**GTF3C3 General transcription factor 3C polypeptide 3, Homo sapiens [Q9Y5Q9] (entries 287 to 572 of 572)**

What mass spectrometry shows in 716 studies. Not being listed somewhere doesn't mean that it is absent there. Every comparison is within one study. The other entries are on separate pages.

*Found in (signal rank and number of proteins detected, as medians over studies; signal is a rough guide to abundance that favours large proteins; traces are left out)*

• NB4 cells; no. 2800 of 4900 (2 studies, 2700 to 3000)
• MEG-01 cells; no. 3500 of 7300 (2 studies, 3100 to 3900)
• RPE1 cells; no. 2900 of 5100 (2 studies, 1900 to 3800)
• tumor; no. 3200 of 6200 (1 study)
• HFFF2 cells (Homo sapiens with Human betaherpesvirus 5); no. 3400 of 6800 (1 study)
• brain microvascular endothelial cells; no. 3300 of 6300 (2 studies, 2800 to 3700)
• A-498 cells; no. 3500 of 7400 (1 study)
• SKM-1 cells; no. 3200 of 6000 (1 study)
• GAMG cells; no. 3400 of 7000 (2 studies, 3100 to 3800)
• imBMEP-A cells; no. 2400 of 3500 (1 study)
• CHME3 cells; no. 2500 of 3800 (1 study)
• diffuse intrinsic pontine glioma cells; no. 2600 of 4100 (1 study)
• PC-3 cells; no. 3400 of 6600 (8 studies, middle half 2900 to 3400)
• cardiac organoids; no. 3400 of 6600 (1 study)
• renal proximal tubular epithelial cells; no. 3600 of 7500 (1 study)
• breast tumor; no. 2800 of 4600 (3 studies, 2100 to 2800)
• mammary epithelial and breast cancer cell lines; no. 2700 of 4300 (1 study)
• urothelial cells; no. 3600 of 7500 (1 study)
• C-28/I2 cells; no. 2600 of 3800 (1 study)
• MV4-11 cells; no. 3400 of 6700 (5 studies, 2400 to 3800)
• urothelial cells (Homo sapiens with BK polyomavirus); no. 3600 of 7500 (1 study)
• LGG275 astrocytoma cells; no. 3100 of 5300 (1 study)
• glioma stem cells; no. 3900 of 8500 (2 studies, 3500 to 4200)
• granulosa cells; no. 3000 of 5200 (2 studies, 2900 to 3200)
• neurons; no. 3200 of 5800 (1 study)
• adrenal gland; no. 3500 of 6900 (2 studies, 2900 to 4100)
• renal proximal tubular epithelial cells (Homo sapiens with BK polyomavirus); no. 3600 of 7500 (1 study)
• prostate cancer organoids; no. 3500 of 7100 (1 study)
• lung; no. 4200 of 9800 (2 studies, 3000 to 5400)
• fibroblasts (Homo sapiens with Murine respirovirus); no. 3600 of 7300 (1 study)
• colon cancer cells; no. 3300 of 6100 (1 study)
• double-positive cells; no. 3200 of 5800 (1 study)
• AsPC-1 cells; no. 3100 of 5300 (2 studies, 2600 to 3500)
• Mono-Mac-6 cells; no. 3300 of 6000 (1 study)
• RPTEC/TERT1 cells; no. 2700 of 4000 (1 study)
• Kasumi-1 cells; no. 3000 of 5000 (2 studies, 2600 to 3400)
• KG-1a cells; no. 3300 of 6000 (1 study)
• A1847 cells; no. 2800 of 4400 (1 study)
• HFFF-TERT fibroblasts (Homo sapiens with Vaccinia virus); no. 3600 of 6900 (2 studies, 3400 to 3700)
• MM.1S cells; no. 3300 of 5900 (7 studies, 2100 to 3800)
• LPS141 cells; no. 3500 of 6600 (1 study)
• AC16 cells; no. 3400 of 6500 (2 studies, 2600 to 4300)
• cancer-associated fibroblasts; no. 3400 of 6400 (1 study)
• T47D cells; no. 3300 of 5900 (3 studies, 3200 to 3800)
• glioblastoma cells; no. 3500 of 6800 (4 studies, 2200 to 4900)
• HFFF-TERT fibroblasts; no. 3600 of 6900 (2 studies, 3500 to 3600)
• fibroblasts; no. 3700 of 7300 (3 studies, 3300 to 3800)
• THP-1 macrophages; no. 3200 of 5500 (4 studies, 2100 to 3400)
• KG-1 cells; no. 3400 of 6000 (1 study)
• lung adenocarcinoma cells; no. 3600 of 7100 (2 studies, 2800 to 4500)
• CD8+ CAR-T cells; no. 3400 of 6400 (1 study)
• ERα-CALUX cells; no. 3000 of 4700 (1 study)
• SUM159PT cells; no. 3400 of 6000 (4 studies, 1000 to 3700)
• kidney; no. 3500 of 6400 (1 study)
• KMS-34 cells; no. 3000 of 4700 (1 study)
• pancreatic islets; no. 3300 of 5800 (2 studies, 2700 to 3900)
• patient-derived glioblastoma cells; no. 2800 of 4100 (1 study)
• MUTZ-3 cells; no. 2800 of 4200 (1 study)
• T cells; no. 3100 of 4900 (2 studies, 2700 to 3500)
• colorectal cancer organoids; no. 3500 of 6300 (2 studies, 2600 to 4400)
• pancreas; no. 3200 of 5400 (2 studies, 3000 to 3500)
• EOL-1 cells; no. 3400 of 5900 (1 study)
• SCC13 cells; no. 2900 of 4400 (1 study)
• kidney cortex; no. 3500 of 6200 (1 study)
• OCI-AML2 cells; no. 3200 of 5200 (2 studies, 3000 to 3500)
• SD-1 cells; no. 3400 of 5700 (1 study)
• HUVEC; no. 4100 of 8500 (3 studies, 4000 to 4200)
• testis; no. 3400 of 5700 (1 study)
• Panc-1 cells; no. 3600 of 6600 (5 studies, 2700 to 4000)
• leukemic stem/progenitor cells; no. 4000 of 7800 (1 study)
• esophagus; no. 3500 of 5900 (2 studies, 3200 to 3800)
• Huh7 xenograft tumor (Homo sapiens with Mus musculus); no. 3000 of 4400 (1 study)
• mobilized peripheral blood CD34+ cells; no. 4100 of 8300 (1 study)
• ME-1 cells; no. 3500 of 5800 (1 study)
• Ewing sarcoma cells; no. 3900 of 7300 (1 study)
• liver sinusoidal endothelial cells; no. 3800 of 6800 (1 study)
• iPSC-derived cardioids; no. 3100 of 4600 (1 study)
• IGROV1 cells; no. 3300 of 5200 (1 study)
• NCI-H2030 cells; no. 3600 of 6200 (1 study)
• SK-MEL-147 cells; no. 4100 of 8000 (1 study)
• PL-21 cells; no. 3500 of 5700 (1 study)
• OECM-1 cells; no. 3800 of 6700 (1 study)
• HMy2.C1R cells; no. 4100 of 7700 (1 study)
• A549-ACE2 cells (Homo sapiens with Severe acute respiratory syndrome-related coronavirus); no. 3500 of 5700 (1 study)
• patient-derived tumoroids; no. 3800 of 6600 (1 study)
• valve interstitial cells; no. 4100 of 7600 (1 study)
• tumor pericytes; no. 3500 of 5600 (1 study)
• SET-2 cells; no. 3600 of 5900 (1 study)
• MDA-MB-231 cells; no. 3700 of 6100 (6 studies, 2400 to 6200)
• HPAF-II cells; no. 3300 of 4900 (1 study)
• synovial membrane; no. 4000 of 7000 (1 study)
• OCI-AML5 cells; no. 3700 of 5900 (1 study)
• HEK293T cells (Homo sapiens with Severe acute respiratory syndrome coronavirus 2); no. 3500 of 5200 (1 study)
• brain; no. 3800 of 6300 (1 study)
• brain endothelial cells; no. 4400 of 8500 (1 study)
• ES-2 cells; no. 3400 of 4800 (1 study)
• BLM cells; no. 4300 of 7700 (1 study)
• iPSC-derived macrophages; no. 4100 of 7200 (2 studies, 3100 to 5100)
• HPNE cells; no. 3400 of 4900 (1 study)
• transplanted colon organoids; no. 4000 of 6700 (1 study)
• kidney tubular epithelial cells; no. 4700 of 9200 (1 study)
• CD4+ CAR-T cells; no. 3500 of 5100 (1 study)
• BJ-5ta cells; no. 3900 of 6400 (1 study)
• metastatic pancreatic ductal adenocarcinoma tumor; no. 4100 of 7000 (1 study)
• PLB-985 cells; no. 3800 of 5900 (1 study)
• osteoblasts; no. 4200 of 7100 (1 study)
• ovarian tumor; no. 4200 of 7300 (3 studies, 3200 to 4300)
• PEO1 cells; no. 4000 of 6300 (1 study)
• UT-7 cells; no. 3800 of 5900 (1 study)
• iPSC-derived astrocytes (Homo sapiens with JC polyomavirus); no. 4400 of 7600 (1 study)
• Ramos cells; no. 4100 of 6700 (2 studies, 3800 to 4500)
• NCI-H292 cells; no. 3900 of 6000 (1 study)
• craniopharyngioma; no. 3700 of 5300 (1 study)
• aortic endothelial cells; no. 4700 of 8600 (1 study)
• bronchial epithelial cells (Homo sapiens with Severe acute respiratory syndrome-related coronavirus); no. 3800 of 5400 (1 study)
• OV231 cells; no. 4400 of 7200 (1 study)
• pericytes; no. 4200 of 6500 (1 study)
• umbilical vein endothelial cells; no. 4000 of 5900 (3 studies, 2500 to 4500)
• NCI-H1975 cells; no. 4700 of 7900 (1 study)
• RS4;11 cells; no. 4000 of 5800 (1 study)
• pericytes (Homo sapiens with Human immunodeficiency virus 1 with Severe acute respiratory syndrome coronavirus 2); no. 4300 of 6500 (1 study)
• endothelial colony forming cells; no. 4800 of 8300 (1 study)
• cardiac endothelial cells; no. 4900 of 8400 (1 study)
• LM2 cells; no. 4600 of 7400 (1 study)
• iPSC-derived endothelial cells; no. 4400 of 6700 (1 study)
• kidney endothelial cells; no. 4900 of 8500 (1 study)
• pericytes (Homo sapiens with Severe acute respiratory syndrome coronavirus 2); no. 4300 of 6500 (1 study)
• pancreatic neuroendocrine neoplasm; no. 4500 of 7000 (1 study)
• OVCAR-8 cells; no. 4300 of 6300 (2 studies, 4200 to 4300)
• lung endothelial cells; no. 5000 of 8500 (1 study)
• HFFF2 cells; no. 4400 of 6700 (1 study)
• EBC-1 cells; no. 4600 of 7100 (1 study)
• BT-549 cells; no. 4700 of 7200 (2 studies, 4400 to 5000)
• RCC4 cells; no. 4400 of 6300 (1 study)
• jejunal enteroids; no. 4600 of 6700 (1 study)
• liver endothelial cells; no. 5200 of 8400 (1 study)
• mesenchymal stem cells; no. 4800 of 7200 (2 studies, 4500 to 5200)
• colon goblet cells; no. 4700 of 6800 (1 study)
• liver metastasis; no. 4800 of 7000 (1 study)
• blood outgrowth endothelial cells; no. 5500 of 8300 (1 study)

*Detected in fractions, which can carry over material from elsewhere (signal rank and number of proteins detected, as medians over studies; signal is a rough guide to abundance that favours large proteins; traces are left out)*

• HEK293 cells, chromatin; no. 480 of 4500 (1 study)
• HEK293F cells, nucleus; no. 640 of 5100 (1 study)
• HAP1 cells, nucleus; no. 520 of 2400 (1 study)
• HCT116 cells, nucleus; no. 690 of 3500 (2 studies, 430 to 950)
• BEAS-2B cells, nucleus; no. 790 of 3600 (1 study)
• Huh7 cells, nucleus; no. 910 of 4200 (1 study)
• HEK293 cells, polysome fractions 9-10; no. 830 of 2900 (1 study)
• HEK293 cells, nucleoplasm; no. 1000 of 4000 (1 study)
• HEK293T cells, microsomes; no. 1400 of 5600 (1 study)
• naive pluripotent stem cells, chromatin; no. 1400 of 5600 (1 study)
• RPE1 cells, chromatin; no. 1400 of 4600 (1 study)
• fibroblasts, nucleus; no. 1700 of 6600 (1 study)
• fibroblasts, nucleus (Homo sapiens with Murine respirovirus); no. 1800 of 6600 (1 study)
• glioblastoma cells, mitochondria-associated membranes; no. 2000 of 7500 (1 study)

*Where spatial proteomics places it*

• nucleus; NCI-H1568 cells, NCI-H1975 cells, NCI-H2009 cells, NCI-H727 cells, Flp-In 293 cells, U2OS cells, liver, HEK293 cells, THP-1 cells, iNeurons

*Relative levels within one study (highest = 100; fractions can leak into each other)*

• embryoid bodies 100, induced pluripotent stem cells 92, foreskin fibroblasts 52
• RKO cells 100, induced pluripotent stem cells 68, HT-29 cells 37
• HEL92.1.7 cells 100, MM6 cells 90, SIG-M5 cells 90, ML-2 cells 87, down to RS4;11 cells 40
• induced pluripotent stem cells 100, iPSC-derived endothelial cells 21, HUVEC 19
• HEK293T cells 100, Jurkat cells 93, SK-N-AS cells 83, CAL-33 cells 44
• HEK293T cells 100, HCT116 cells 84, U2OS cells 78, RPE1 cells 52
• MIA PaCa-2 cells 100, SW1990 cells 60, HPAC cells 53, PANC-1 cells 52, down to AsPC-1 cells 33
• GIN8 cells 100, GIN31 cells 63, GIN28 cells 56, astrocytes 40

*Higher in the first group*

• EBV infection (2 days) vs uninfected, in primary B cells isolated from human peripheral blood and cultured: 1.3-fold (n=3)
• EBV infection (4 days) vs uninfected, in primary B cells isolated from human peripheral blood and cultured: 1.4-fold (n=3)
• EBV infection (7 days) vs uninfected, in primary B cells isolated from human peripheral blood and cultured: 1.4-fold (n=3)
• triple-negative breast tumor vs matched adjacent non-tumor tissue, in surgically resected breast tissue from patients with triple-negative breast cancer: 1.8-fold (n=9)
• CSC-enriched spheroids in serum-free 3D culture vs adherent parental cells in serum-containing medium, in human HCT116 colorectal cancer cells: 2.3-fold (n=3)
• heat shock vs control, in crude chromatin fraction of human HEK293 cells: 3.8-fold (n=3)
• heat shock followed by recovery vs control, in crude chromatin fraction of human HEK293 cells: 2.9-fold (n=3)
• HCMV infection (72 h) vs mock, in ZAP knockout cells, in human HFF-1 foreskin fibroblasts: 1.5-fold (n=4)
• day 40 neurons vs undifferentiated iPSCs, in human iPSC-derived NGN2-induced glial-free excitatory neurons (igNeurons) differentiated from iPSCs: 2.5-fold (n=3)
• iPSC 201B7 vs parental dermal fibroblasts, in human induced pluripotent stem cells 201B7 vs human dermal fibroblasts HDF1388 in culture: 5.6-fold (n=3)
• hepatocellular carcinoma tumor vs adjacent non-tumor tissue, in liver tissue from patients with hepatocellular carcinoma: 2.5-fold (n=124)
• large cell neuroendocrine carcinoma vs adenocarcinoma, in early-stage non-small cell lung cancer tumours: 1.3-fold (n=10)
• CPYPP (10 µM, 24 h) vs untreated, in human MDA-MB-435 cells: 1.7-fold (n=2)

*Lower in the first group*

• cortical organoids (IDMA medium) vs undifferentiated iPSCs, in 10-week cortical organoids differentiated from human induced pluripotent stem cells vs human induced pluripotent stem cells (UCLiOO017-A-1 line): 2.9-fold (n=3)
• cortical organoids (BrainPhys medium) vs undifferentiated iPSCs, in 10-week cortical organoids differentiated from human induced pluripotent stem cells vs human induced pluripotent stem cells (UCLiOO017-A-1 line): 4.5-fold (n=3)
• menadione vs untreated, in human DU145 prostate cancer cells: 1.7-fold (n=4)
• YRDC knockdown vs control knockdown, both in high threonine medium, in human GSC456 glioblastoma stem cells: 1.3-fold (n=4)
• PFN1 overexpression vs empty vector, in human NCI-H1299 lung adenocarcinoma cells: 1.5-fold (n=3)
• LYSET knockout vs wild type, in lysosomes purified from human HEK293T cells: 1.8-fold (n=3)
• narciclasine (24 h) vs DMSO, in human HMC3 microglial cells: 1.6-fold (n=3)
• replicative senescent vs proliferative, in NP-40-insoluble fraction of human IMR90 lung fibroblasts: 1.6-fold (n=4)
• replicative senescent vs proliferative, both ATP-supplemented, in NP-40-insoluble fraction of human IMR90 lung fibroblasts: 1.7-fold (n=4)
• replicative senescent vs proliferative, in NP-40-soluble fraction of human IMR90 lung fibroblasts: 1.5-fold (n=4)
• Inflachromene (5 days) vs untreated, in proliferative early-passage human IMR90 lung fibroblasts: 2.1-fold (n=3)
• DMAG-17 (3 days) vs untreated, in proliferative early-passage human IMR90 lung fibroblasts: 2.2-fold (n=3)
• serum starvation (0.01% FBS, 1 day) vs complete medium, in proliferative early-passage human IMR90 lung fibroblasts: 1.5-fold (n=3)
• induced hepatocytes vs iPSCs, both control, in induced hepatocytes differentiated from human iPSCs in culture vs human induced pluripotent stem cells: 2.7-fold (n=5)
• Ngn2-induced neurons (18 days) vs hiPSCs, in human hiPSC-derived Ngn2-induced neurons vs human hiPSCs: 2-fold (n=2)
• day 60 vs day 5 of maturation, wild type, in human iPSC-derived cardiomyocytes: 5.2-fold (n=3)
• iPSC-derived endothelial cells (day 21) vs undifferentiated iPSCs, in human iPSC-derived endothelial cells vs human induced pluripotent stem cells: 4.5-fold (n=3)
• day 17 of differentiation vs day 0, in human induced pluripotent stem cells differentiated into keratinocytes in culture: 1.8-fold (n=5)
• day 21 of neuronal differentiation vs undifferentiated iPSCs, in human KOLF2.1J iPSCs differentiated into neurons in culture: 1.6-fold (n=5)
• day 28 of neuronal differentiation vs undifferentiated iPSCs, in human KOLF2.1J iPSCs differentiated into neurons in culture: 2-fold (n=5)
• day 4 of differentiation vs day 0 iPSCs, in human Ff-I01 iPSCs differentiated into hepatocyte-like cells in 2D culture: 1.4-fold (n=2)
• day 13 of differentiation vs day 0 iPSCs, in human Ff-I01 iPSCs differentiated into hepatocyte-like cells in 2D culture: 1.7-fold (n=3)
• day 17 of differentiation vs day 0 iPSCs, in human Ff-I01 iPSCs differentiated into hepatocyte-like cells in 2D culture: 1.9-fold (n=2)
• day 21 of differentiation vs day 0 iPSCs, in human Ff-I01 iPSCs differentiated into hepatocyte-like cells in 2D culture: 2.4-fold (n=3)
• heat shock (0 h recovery) vs mock shock, in NP-40-soluble proteins of human K562 cells: 2-fold (n=3)
• heat shock (1 h recovery) vs mock shock, in NP-40-soluble proteins of human K562 cells: 1.8-fold (n=3)
• heat shock (2 h recovery) vs mock shock, in NP-40-soluble proteins of human K562 cells: 1.7-fold (n=3)
• heat shock (3 h recovery) vs mock shock, in NP-40-soluble proteins of human K562 cells: 1.9-fold (n=3)
• 10 nM R1881 vs ethanol vehicle, in human LNCaP cells grown in charcoal-stripped serum medium: 1.7-fold (n=3)
• day 15 of differentiation vs day 0, wild type, in human LUHMES cells differentiated towards neurons in culture: 1.8-fold (n=3)
• CD44 siRNA knockdown vs control, in human MDA-MB-231 breast cancer cells: 1.3-fold (n=3)
• palbociclib (7 days) vs DMSO, in serum-containing medium, in human MDA-MB-231 breast cancer cells: 2.2-fold (n=2)
• palbociclib (7 days) vs DMSO, serum-free medium for the last 24 h, in human MDA-MB-231 breast cancer cells: 2-fold (n=3)
• JWJ-01-306 (5 days) vs DMSO, in human pancreatic ductal adenocarcinoma cells: 1.5-fold (n=3)
• day 59 duct-like organoids vs day 13 pancreatic progenitors, in pancreatic cells differentiated in vitro from human embryonic stem cell line HUES8: 1.4-fold (n=3)
• compound T (48 h) vs DMSO, in human PC3 cells: 2-fold (n=3)
• interleukin-6 plus diclofenac vs interleukin-6 alone (6 h), in primary human hepatocytes in culture: 2-fold (n=3)
• day 3 vs day 0 of neuronal induction, 2D culture, in human ReNcell neural stem cells differentiated into neurons: 1.4-fold (n=2)
• day 8 vs day 0 of neuronal induction, 2D culture, in human ReNcell neural stem cells differentiated into neurons: 1.7-fold (n=2)
• day 18 vs day 0 of neuronal induction, 2D culture, in human ReNcell neural stem cells differentiated into neurons: 1.8-fold (n=2)
• palbociclib 6 days vs 2 days, in human RPE1 cells arrested in G1 with palbociclib: 1.4-fold (n=3)
• palbociclib alone (enlarged) vs palbociclib plus Torin1 for 6 days, in human RPE1 cells arrested in G1 with palbociclib: 1.5-fold (n=3)
• FT671 vs DMSO, undifferentiated, in human SH-SY5Y neuroblastoma cells: 1.9-fold (n=3)
• differentiation for 10 days vs undifferentiated, wild type, in human SH-SY5Y neuroblastoma cells: 1.6-fold (n=3)
• PMA-differentiated M0 macrophages vs undifferentiated THP-1 monocytes, in PMA-differentiated human THP-1 macrophages vs human THP-1 cells: 1.6-fold (n=3)
• temozolomide for 6 days vs untreated, in human U251 glioblastoma cells under continuous temozolomide treatment: 1.5-fold (n=5)
• aging vs control, in human WI-38 fibroblast cells: 2.6-fold

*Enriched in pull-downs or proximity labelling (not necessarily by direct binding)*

• FLAG-RSK3 pull-down vs empty FLAG vector pull-down, in anti-FLAG pull-downs from human 293GP cells: quantified only in FLAG-RSK3 (n=3)
• BRD9-TurboID vs mCherry-TurboID control, in streptavidin pull-downs of biotinylated proteins from human A549 cells expressing BRD9-TurboID vs streptavidin pull-downs of biotinylated proteins from human A549 cells expressing mCherry-TurboID: 9.8-fold (n=3)
• Sid bait pull-down vs resin without bait, untreated cells, in Sid-bait resin pull-downs from human cultured cells: quantified only in untreated, Sid (n=3)
• guanidine-extracted ECM-enriched fraction vs tissue lysis buffer soluble fraction, in engineered vascular tissues (fibrin-based 3D hydrogels) from primary human aortic smooth muscle cells, deglycosylated: 5.5-fold (n=7)
• ADAR1 p150 wild-type bait vs GFP control bait, no interferon, in tagged-bait pull-downs from human Flp-In T-REx 293 cells: 7.2-fold (n=2)
• SRBD1-HA pull-down vs parental cells without HA tag, in anti-HA pull-downs from formaldehyde-crosslinked human HAP1 cells: 2.5-fold (n=4)
• DDX5 IP vs IgG IP, mock-infected, in anti-DDX5 immunoprecipitates from human HCT116 cells: quantified only in Mock DDX5 (n=2)
• P44L HA-N-MYC pull-down vs control pull-down, in anti-HA pull-downs from human HEK293 cells: 2.1-fold (n=2)
• full-length RNPS1-TurboID vs NLS-TurboID control, in streptavidin pull-downs of biotinylated proteins from human HEK293 Flp-In T-REx cells expressing FLAG-TurboID constructs: 2.5-fold (n=4)
• RNPS1 C-terminal deletion-TurboID vs NLS-TurboID control, in streptavidin pull-downs of biotinylated proteins from human HEK293 Flp-In T-REx cells expressing FLAG-TurboID constructs: 3.1-fold (n=4)
• RNPS1 RRM-TurboID vs NLS-TurboID control, in streptavidin pull-downs of biotinylated proteins from human HEK293 Flp-In T-REx cells expressing FLAG-TurboID constructs: 2.8-fold (n=4)
• full-length RNPS1-UltraID vs NLS-UltraID control, in streptavidin pull-downs of biotinylated proteins from human HEK293 Flp-In T-REx cells expressing Myc-UltraID constructs: 2.7-fold (n=4)
• EHMT2-BirA*Flag pull-down vs BirA*Flag alone, in streptavidin pull-downs from human HEK293 cells: 7.9-fold (n=3)
• BirA*Flag-tLT330 pull-down vs BirA*Flag alone, in streptavidin pull-downs from human HEK293 cells: 2.9-fold (n=3)
• eGFP-FAN1 pull-down vs parental cells without GFP-FAN1, in GFP-Trap pull-downs from nuclear-enriched extracts of human HEK293 Flp-In T-REx cells: 8.3-fold (n=4)
• Flag-GNL3 pull-down vs Flag vector control pull-down, in anti-Flag pull-downs from human HEK293 cells stably expressing Flag vector or Flag-GNL3: quantified only in Flag-GNL3 (n=3)
• Myc-BirA*-PARP-7 proximity labeling vs GFP-PARP-7 control, in NeutrAvidin pull-downs of biotinylated proteins from human HEK293T cells overexpressing PARP-7 fusion proteins: quantified only in BirA*-PARP-7 (n=2)
• ZBTB11-GFP pull-down vs GFP alone, in anti-GFP chromatin pull-downs from human HEK293T cells with doxycycline-induced GFP-tagged protein: quantified only in ZBTB11-GFP (n=2)
• ZBTB7A-GFP pull-down vs GFP alone, in anti-GFP chromatin pull-downs from human HEK293T cells with doxycycline-induced GFP-tagged protein: quantified only in ZBTB7A-GFP (n=2)
• TurboID-FOXN4 pull-down vs TurboID alone, in streptavidin pull-downs from human 293T cells expressing TurboID: 8.4-fold (n=3)
• FLAG-SpCas9 EAAE mutant pull-down vs FLAG empty vector, in anti-FLAG pull-downs from human HEK293T cells: 3.6-fold (n=2)
• MCP-BEL1-VP16x2 pull-down vs unfused MCP pull-down, in anti-FLAG pull-downs from human HEK293T cells expressing dCas9 and a CXCR4-targeting gRNA: quantified only in BEL1-VP16x2 (n=4)
• MCP-VP16x2-BEL1 pull-down vs unfused MCP pull-down, in anti-FLAG pull-downs from human HEK293T cells expressing dCas9 and a CXCR4-targeting gRNA: quantified only in VP16x2-BEL1 (n=4)
• BBS6-GFP pull-down vs GFP alone, in anti-GFP pull-downs from human HEK293T cells transfected with GFP constructs: 2-fold (n=4)
• MYB ChIP vs IgG ChIP, both DMSO-treated, in ChIP pull-downs of crosslinked chromatin from human Jurkat cells: 4.8-fold (n=4)
• MYB ChIP vs IgG ChIP, both dTAG-treated, in ChIP pull-downs of crosslinked chromatin from human Jurkat cells: 4.8-fold (n=4)
• AS25 monobody pull-down vs HA4 Y87A control monobody pull-down, in streptavidin pull-downs with biotinylated monobodies from human K562 cell lysate: quantified only in AS25 (n=3)
• D-DAM21 pull-down vs L-DAM21 pull-down, in streptavidin pull-downs with biotinylated monobodies from human K562 cell lysate: quantified only in D-DAM21 (n=3)
• TRIM24 pull-down vs IgG, in RIME pull-downs from human MCF-7 cells: quantified only in MCF-7 TRIM24 (n=4)
• C/EBPα p42-BirA vs BirA alone, in neutravidin pull-downs of biotinylated proteins from human NB4 cells expressing BirA ligase: 3.1-fold (n=8)
• EZH2 ProtA-TurboID vs IgG control, after DMSO, in human NCI-H69 small cell lung cancer cells: 2.5-fold (n=3)
• TurboID-TRIM52 pull-down vs TurboID-EGFP pull-down, both untreated, in streptavidin pull-downs of biotinylated proteins from human RKO cells expressing TurboID-TRIM52 vs streptavidin pull-downs of biotinylated proteins from human RKO cells expressing TurboID-EGFP: 9.3-fold (n=3)
• NS5 BioID vs negative control, in BioID proximity-labelled proteins from human T-REx HEK293 cells: 4.7-fold (n=4)
• YFP-PML pull-down vs wild-type control pull-down, both untreated, in anti-GFP nanobody pull-downs from nuclear extracts of human U2OS cells: 2.5-fold (n=4)
• YFP-PML pull-down vs wild-type control pull-down, both treated with 1 uM arsenic for 2 h, in anti-GFP nanobody pull-downs from nuclear extracts of human U2OS cells: 2.8-fold (n=4)
• H3K9me3-targeted ProtA-Turbo vs IgG-targeted control, in streptavidin pull-downs after antibody-targeted ProtA-Turbo biotinylation in human U937 cells: 3.4-fold (n=3)
• SUMO2/3 pull-down vs IgG control pull-down, vehicle-treated, in RIME chromatin pull-downs from human VCaP cells: quantified only in SUMO DMSO vehicle (n=3)

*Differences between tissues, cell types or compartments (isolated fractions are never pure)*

• blood outgrowth endothelial cells vs umbilical vein endothelial cells, both untreated, in Homo sapiens: 2-fold lower (n=3)
• cancer-associated fibroblasts vs cancer cell lines, in Homo sapiens: 2-fold lower (n=3)
• nucleus vs cytosol, resting cells, in Homo sapiens CD4+ T cells: 8.9-fold higher (n=3)
• nucleus vs cytoplasm in mock-infected cells, in Homo sapiens cultured cells: 14-fold higher (n=4)
• fibroblasts vs iPSCs, in Homo sapiens: 1.6-fold lower (n=3)
• foreskin fibroblasts vs H9 embryonic stem cells, in Homo sapiens: 1.4-fold lower (n=3)
• foreskin fibroblasts vs HS980 embryonic stem cells, in Homo sapiens: 1.5-fold lower (n=3)
• nuclear vs cytoplasmic fraction, mock-infected, in Homo sapiens foreskin fibroblasts: 6.8-fold higher (n=3)
• nuclear fraction vs cytoplasmic fraction, in Homo sapiens HEK293F cells: 8.7-fold higher (n=4)
• HT-29 cells vs iPSCs, in Homo sapiens: 1.8-fold lower (n=3)
• HUVECs vs iPSCs, in Homo sapiens: 5.3-fold lower (n=3)
• neurites vs somata, wild-type ZNF804A, in Homo sapiens iPSC-derived cortical neurons: 2.8-fold lower (n=5)
• CD44-negative GLAST-negative oligodendrocyte-like cells vs CD44-positive GLAST-positive astrocyte-like cells, in sorted cells of the IDH1-mutant astrocytoma-derived line LGG275 after growth factor withdrawal: 1.8-fold higher (n=3)
• liver sinusoidal endothelial cells vs hepatocytes, in Homo sapiens: 6.7-fold higher (n=3)
• hSYN1::dTomato+ neurons vs SOX2::EGFP+ progenitors at day 40, in Homo sapiens: 1.3-fold lower (n=3)
• RKO cells vs iPSCs, in Homo sapiens: 1.5-fold higher (n=3)

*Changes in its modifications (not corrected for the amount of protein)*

• S282 phosphorylation (Q9Y5Q9): 10% serum (10 min) vs untreated, in human cardiac myocytes (HCM) in culture: 2.1-fold higher (n=4)
• S367 phosphorylation (Q9Y5Q9): 4 days vs 0 min of differentiation, in human pluripotent stem cells differentiating into cerebral organoids: 1.5-fold higher (n=4)
• S367 phosphorylation (Q9Y5Q9): 8 days vs 0 min of differentiation, in human pluripotent stem cells differentiating into cerebral organoids: 1.4-fold higher (n=4)
• S43 phosphorylation (Q9Y5Q9): cisplatin for 24 h vs untreated, V5 control cells, in human OVCAR5 ovarian cancer cells: 2.4-fold higher (n=4)
• S43 phosphorylation (Q9Y5Q9): USP7 inhibitor (2 h) vs untreated, in human retinal pigment epithelial cells: 1.4-fold lower (n=3)
• S43 phosphorylation (Q9Y5Q9): USP7 inhibitor (4 h) vs untreated, in human retinal pigment epithelial cells: 1.4-fold lower (n=2)
• S43 phosphorylation (Q9Y5Q9): okadaic acid vs untreated, in human retinal pigment epithelial cells: 1.3-fold lower (n=3)
• S43 phosphorylation (Q9Y5Q9): differentiated adipocytes (solvent) vs preadipocytes, in differentiated human SGBS adipocytes at day 12 vs human SGBS preadipocytes: 1.8-fold higher (n=4)
• S43 phosphorylation (Q9Y5Q9): LB-100 (4 µM, 12 h) vs untreated, in human SW-480 colorectal adenocarcinoma cells: 1.6-fold lower (n=4)
• S51 phosphorylation (Q9Y5Q9): vvDD-IL2 vaccinia virus infection vs mock, in human PANC-1 pancreatic carcinoma cells: 1.3-fold higher (n=4)